== tom40 (Mitochondrial import receptor subunit tom40) in Neurospora crassa [P24391] ==

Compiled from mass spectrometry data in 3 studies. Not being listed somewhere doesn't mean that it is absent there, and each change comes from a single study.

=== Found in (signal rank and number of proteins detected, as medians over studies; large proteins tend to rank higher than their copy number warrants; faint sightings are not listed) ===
  conidia | #400 of 3600 (1 study)
  cultured cells | #500 of 3200 (2 studies)
  mycelium | #680 of 3600 (1 study)